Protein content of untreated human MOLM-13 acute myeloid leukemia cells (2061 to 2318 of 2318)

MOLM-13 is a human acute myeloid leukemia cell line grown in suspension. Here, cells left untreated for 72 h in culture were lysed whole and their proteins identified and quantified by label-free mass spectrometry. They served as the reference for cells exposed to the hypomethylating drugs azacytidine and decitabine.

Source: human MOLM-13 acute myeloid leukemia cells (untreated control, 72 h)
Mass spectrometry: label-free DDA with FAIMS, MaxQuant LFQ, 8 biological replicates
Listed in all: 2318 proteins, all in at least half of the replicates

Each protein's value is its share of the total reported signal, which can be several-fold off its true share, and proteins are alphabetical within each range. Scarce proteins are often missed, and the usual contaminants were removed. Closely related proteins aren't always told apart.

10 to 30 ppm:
ABCF3 (ATP-binding cassette sub-family F member 3)
AK1 (Adenylate kinase isoenzyme 1)
ALOX12 (Polyunsaturated fatty acid lipoxygenase ALOX12)
ANKFY1 (Rabankyrin-5)
ANKRD44 (Serine/threonine-protein phosphatase 6 regulatory ankyrin repeat subunit B)
AP3D1 (AP-3 complex subunit delta-1)
AP3M1 (AP-3 complex subunit mu-1)
AP5B1 (AP-5 complex subunit beta-1)
AP5M1 (AP-5 complex subunit mu-1)
ARAF (Serine/threonine-protein kinase A-Raf)
ARHGAP35 (Rho GTPase-activating protein 35)
ARID1B (AT-rich interactive domain-containing protein 1B)
ARMC8 (Armadillo repeat-containing protein 8)
ARMH3 (Armadillo-like helical domain-containing protein 3)
ASMTL (Probable bifunctional dTTP/UTP pyrophosphatase/methyltransferase protein)
ATG13 (Autophagy-related protein 13)
ATG5 (Autophagy protein 5)
ATP5MG (ATP synthase F(0) complex subunit g, mitochondrial)
ATR (Serine/threonine-protein kinase ATR)
ATXN3 (Ataxin-3)
BCL2L13 (Bcl-2-like protein 13)
BEND3 (BEN domain-containing protein 3)
CABIN1 (Calcineurin-binding protein cabin-1)
CAPN2 (Calpain-2 catalytic subunit)
CBL (E3 ubiquitin-protein ligase CBL)
CCDC97 (Coiled-coil domain-containing protein 97)
CD300A (CMRF35-like molecule 8)
CEBPZ (CCAAT/enhancer-binding protein zeta)
CHMP7 (Charged multivesicular body protein 7)
CHTF18 (Chromosome transmission fidelity protein 18 homolog)
CLASP1 (CLIP-associating protein 1)
CLINT1 (Clathrin interactor 1)
COG7 (Conserved oligomeric Golgi complex subunit 7)
COMMD9 (COMM domain-containing protein 9)
COQ8A (Atypical kinase COQ8A, mitochondrial)
COQ9 (Ubiquinone biosynthesis protein COQ9, mitochondrial)
CRYBG1 (Beta/gamma crystallin domain-containing protein 1)
CSNK1A1/CSNK1A1L (Casein kinase I isoform alpha)
CSRP1 (Cysteine and glycine-rich protein 1)
CSTF3 (Cleavage stimulation factor subunit 3)
CTBP2 (C-terminal-binding protein 2)
CWC22 (Pre-mRNA-splicing factor CWC22 homolog)
CWF19L1 (CWF19-like protein 1)
DAGLB (Diacylglycerol lipase-beta)
DCAF1 (DDB1- and CUL4-associated factor 1)
DDX55 (ATP-dependent RNA helicase DDX55)
DHX33 (ATP-dependent RNA helicase DHX33)
DHX36 (ATP-dependent DNA/RNA helicase DHX36)
DIP2B (Disco-interacting protein 2 homolog B)
DIS3L (DIS3-like exonuclease 1)
DNAJA2 (DnaJ homolog subfamily A member 2)
DRG2 (Developmentally-regulated GTP-binding protein 2)
ECSIT (Evolutionarily conserved signaling intermediate in Toll pathway, mitochondrial)
EIF2B2 (Translation initiation factor eIF2B subunit beta)
EIF2D (Eukaryotic translation initiation factor 2D)
EMILIN1 (EMILIN-1)
EOGT (EGF domain-specific O-linked N-acetylglucosamine transferase)
EPX (Eosinophil peroxidase)
ERAP2 (Endoplasmic reticulum aminopeptidase 2)
ERCC3 (General transcription and DNA repair factor IIH helicase/translocase subunit XPB)
ERCC4 (DNA repair endonuclease XPF)
ESF1 (ESF1 homolog)
EVI2B (Protein EVI2B)
FAM50A (Protein FAM50A)
FARS2 (Phenylalanine--tRNA ligase, mitochondrial)
FBXO22 (F-box only protein 22)
FECH (Ferrochelatase, mitochondrial)
FHOD1 (FH1/FH2 domain-containing protein 1)
FKBP15 (FK506-binding protein 15)
FLAD1 (FAD synthase)
FOXK2 (Forkhead box protein K2)
FOXRED1 (FAD-dependent oxidoreductase domain-containing protein 1)
FRYL (Protein furry homolog-like)
GALE (UDP-glucose 4-epimerase)
GBF1 (Golgi-specific brefeldin A-resistance guanine nucleotide exchange factor 1)
GFPT1 (Glutamine--fructose-6-phosphate aminotransferase [isomerizing] 1)
GHDC (GH3 domain-containing protein)
GIT1 (ARF GTPase-activating protein GIT1)
GLYR1 (Cytokine-like nuclear factor N-PAC)
GMPPA (Mannose-1-phosphate guanylyltransferase regulatory subunit alpha)
GNA13 (Guanine nucleotide-binding protein subunit alpha-13)
GNL1 (Guanine nucleotide-binding protein-like 1)
GNL2 (Nucleolar GTP-binding protein 2)
GOPC (Golgi-associated PDZ and coiled-coil motif-containing protein)
GSDMD (Gasdermin-D)
HAX1 (HCLS1-associated protein X-1)
HDDC2 (5'-deoxynucleotidase HDDC2)
HEATR3 (HEAT repeat-containing protein 3)
HECTD1 (E3 ubiquitin-protein ligase HECTD1)
HRAS/NRAS/KRAS (GTPase HRas)
IFT122 (Intraflagellar transport protein 122 homolog)
IMPACT (Protein IMPACT)
INF2 (Inverted formin-2)
INPP5K (Inositol polyphosphate 5-phosphatase K)
INTS1 (Integrator complex subunit 1)
INTS2 (Integrator complex subunit 2)
INTS5 (Integrator complex subunit 5)
ISY1 (Pre-mRNA-splicing factor ISY1 homolog)
ITCH (E3 ubiquitin-protein ligase Itchy homolog)
ITPR1 (Inositol 1,4,5-trisphosphate-gated calcium channel ITPR1)
KCMF1 (E3 ubiquitin-protein ligase KCMF1)
KIF22 (Kinesin-like protein KIF22)
KLHDC4 (Kelch domain-containing protein 4)
LAGE3 (EKC/KEOPS complex subunit LAGE3)
LAMP5 (Lysosome-associated membrane glycoprotein 5)
LAMTOR1 (Ragulator complex protein LAMTOR1)
LCP2 (Lymphocyte cytosolic protein 2)
LEMD3 (Inner nuclear membrane protein Man1)
LENG8 (Leukocyte receptor cluster member 8)
LRCH3 (DISP complex protein LRCH3)
LRCH4 (Leucine-rich repeat and calponin homology domain-containing protein 4)
LRPAP1 (Alpha-2-macroglobulin receptor-associated protein)
LTN1 (E3 ubiquitin-protein ligase listerin)
LYST (Lysosomal-trafficking regulator)
MAPRE2 (Microtubule-associated protein RP/EB family member 2)
MCM3AP (Germinal-center associated nuclear protein)
MED12 (Mediator of RNA polymerase II transcription subunit 12)
MED16 (Mediator of RNA polymerase II transcription subunit 16)
MED24 (Mediator of RNA polymerase II transcription subunit 24)
MIA2 (Melanoma inhibitory activity protein 2)
MLH1 (DNA mismatch repair protein Mlh1)
MMGT1 (ER membrane protein complex subunit 5)
MORC3 (MORC family CW-type zinc finger protein 3)
MORF4L1 (Mortality factor 4-like protein 1)
MRM3 (rRNA methyltransferase 3, mitochondrial)
MRPL28 (Large ribosomal subunit protein bL28m)
MTMR1 (Phosphatidylinositol-3-phosphate phosphatase MTMR1)
MTMR6 (Phosphatidylinositol-3,5-bisphosphate 3-phosphatase MTMR6)
MTO1 (5-taurinomethyluridine-[tRNA] synthase subunit MTO1, mitochondrial)
MYO9B (Unconventional myosin-IXb)
NAAA (N-acylethanolamine-hydrolyzing acid amidase)
NAGLU (Alpha-N-acetylglucosaminidase)
NAT1 (Arylamine N-acetyltransferase 1)
NBEAL2 (Neurobeachin-like protein 2)
NBN (Nibrin)
NCKIPSD (NCK-interacting protein with SH3 domain)
NEK7 (Serine/threonine-protein kinase Nek7)
NGLY1 (Peptide-N(4)-(N-acetyl-beta-glucosaminyl)asparagine amidase)
NOC3L (Nucleolar complex protein 3 homolog)
NOL9 (Polynucleotide 5'-hydroxyl-kinase NOL9)
NOP53 (Ribosome biogenesis protein NOP53)
NSMAF (Protein FAN)
NUP214 (Nuclear pore complex protein Nup214)
OGA (Protein O-GlcNAcase)
OS9 (Protein OS-9)
PALS2 (Protein PALS2)
PC (Pyruvate carboxylase, mitochondrial)
PDE3B (cGMP-inhibited 3',5'-cyclic phosphodiesterase 3B)
PDP1 ([Pyruvate dehydrogenase [acetyl-transferring]]-phosphatase 1, mitochondrial)
PEA15 (Astrocytic phosphoprotein PEA-15)
PHF3 (PHD finger protein 3)
PHKA2 (Phosphorylase b kinase regulatory subunit alpha, liver isoform)
PIEZO1 (Piezo-type mechanosensitive ion channel component 1)
PIGT (GPI-anchor transamidase component PIGT)
PIKFYVE (1-phosphatidylinositol 3-phosphate 5-kinase)
PITRM1 (Presequence protease, mitochondrial)
PLA2G4A (Cytosolic phospholipase A2)
PLOD3 (Multifunctional procollagen lysine hydroxylase and glycosyltransferase LH3)
PNKP (Bifunctional polynucleotide phosphatase/kinase)
POLA1 (DNA polymerase alpha catalytic subunit)
POLA2 (DNA polymerase alpha subunit B)
POLR1D (DNA-directed RNA polymerases I and III subunit RPAC2)
POLR2D (DNA-directed RNA polymerase II subunit RPB4)
POLR3A (DNA-directed RNA polymerase III subunit RPC1)
POMP (Proteasome maturation protein)
PPP2R5C (Serine/threonine-protein phosphatase 2A 56 kDa regulatory subunit gamma isoform)
PRIM1 (DNA primase small subunit)
PRKCD (Protein kinase C delta type)
PRKRA (Interferon-inducible double-stranded RNA-dependent protein kinase activator A)
PRMT7 (Protein arginine N-methyltransferase 7)
QNG1 (Queuosine 5'-phosphate N-glycosylase/hydrolase)
QTRT1 (Queuine tRNA-ribosyltransferase catalytic subunit 1)
RAB21 (Ras-related protein Rab-21)
RAB3GAP2 (Rab3 GTPase-activating protein non-catalytic subunit)
RAB6A (Ras-related protein Rab-6A)
RANBP6 (Ran-binding protein 6)
RASAL3 (RAS protein activator like-3)
RBM34 (RNA-binding protein 34)
RFC1 (Replication factor C subunit 1)
RMND5A (E3 ubiquitin-protein transferase RMND5A)
RNASEL (2-5A-dependent ribonuclease)
RNF114 (E3 ubiquitin-protein ligase RNF114)
RNF123 (E3 ubiquitin-protein ligase RNF123)
RREB1 (Ras-responsive element-binding protein 1)
RSF1 (Remodeling and spacing factor 1)
RUFY1 (RUN and FYVE domain-containing protein 1)
SAAL1 (Protein SAAL1)
SDR39U1 (Epimerase family protein SDR39U1)
SEL1L (Protein sel-1 homolog 1)
SENP3 (Sentrin-specific protease 3)
SEPHS2 (Selenide, water dikinase 2)
SHPRH (E3 ubiquitin-protein ligase SHPRH)
SMAD4 (Mothers against decapentaplegic homolog 4)
SMG9 (Nonsense-mediated mRNA decay factor SMG9)
SNF8 (Vacuolar-sorting protein SNF8)
SNX12 (Sorting nexin-12)
SOWAHD (Ankyrin repeat domain-containing protein SOWAHD)
SPAG9 (C-Jun-amino-terminal kinase-interacting protein 4)
STAT5A (Signal transducer and activator of transcription 5A)
STK3 (Serine/threonine-protein kinase 3)
STOM (Stomatin)
STRN4 (Striatin-4)
STX12 (Syntaxin-12)
SUGP2 (SURP and G-patch domain-containing protein 2)
TACC3 (Transforming acidic coiled-coil-containing protein 3)
TAF2 (Transcription initiation factor TFIID subunit 2)
TAP1 (Antigen peptide transporter 1)
TASOR (Protein TASOR)
TATDN1 (Deoxyribonuclease TATDN1)
TBC1D13 (TBC1 domain family member 13)
TBCC (Tubulin-specific chaperone C)
TBK1 (Serine/threonine-protein kinase TBK1)
TCF20 (Transcription factor 20)
TEX10 (Testis-expressed protein 10)
THOC5 (THO complex subunit 5)
THUMPD1 (THUMP domain-containing protein 1)
TMEM214 (Transmembrane protein 214)
TNRC6B (Trinucleotide repeat-containing gene 6B protein)
TOR2A (Torsin-2A)
TRAF6 (TNF receptor-associated factor 6)
TRIP10 (Cdc42-interacting protein 4)
TTF2 (Transcription termination factor 2)
TUBGCP4 (Gamma-tubulin complex component 4)
TYSND1 (Peroxisomal leader peptide-processing protease)
UBE2E2/UBE2E3 (Ubiquitin-conjugating enzyme E2 E2)
UBP1 (Upstream-binding protein 1)
USP34 (Ubiquitin carboxyl-terminal hydrolase 34)
USP36 (Ubiquitin carboxyl-terminal hydrolase 36)
USP4 (Ubiquitin carboxyl-terminal hydrolase 4)
USP9X (Ubiquitin carboxyl-terminal hydrolase 9X)
UTP18 (U3 small nucleolar RNA-associated protein 18 homolog)
UTP25 (U3 small nucleolar RNA-associated protein 25 homolog)
VWA8 (von Willebrand factor A domain-containing protein 8)
WASHC4 (WASH complex subunit 4)
WDHD1 (WD repeat and HMG-box DNA-binding protein 1)
WDR37 (WD repeat-containing protein 37)
WDR41 (WD repeat-containing protein 41)
WDR48 (WD repeat-containing protein 48)
WDR6 (tRNA (34-2'-O)-methyltransferase regulator WDR6)
WDR75 (WD repeat-containing protein 75)
WRNIP1 (ATPase WRNIP1)

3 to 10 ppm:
ATG9A (Autophagy-related protein 9A)
DIS3L2 (DIS3-like exonuclease 2)
DNAJB6 (DnaJ homolog subfamily B member 6)
EHBP1L1 (EH domain-binding protein 1-like protein 1)
EXOC5 (Exocyst complex component 5)
FAM120B (Constitutive coactivator of peroxisome proliferator-activated receptor gamma)
FYCO1 (FYVE and coiled-coil domain-containing protein 1)
GUSB (Beta-glucuronidase)
HERC2 (E3 ubiquitin-protein ligase HERC2)
MED23 (Mediator of RNA polymerase II transcription subunit 23)
N4BP1 (NEDD4-binding protein 1)
NELFA (Negative elongation factor A)
PIK3C3 (Phosphatidylinositol 3-kinase catalytic subunit type 3)
RPS6KA4 (Ribosomal protein S6 kinase alpha-4)
SIPA1 (Signal-induced proliferation-associated protein 1)
TARBP1 (tRNA (guanosine(18)-2'-O)-methyltransferase TARBP1)
TSC2 (Tuberin)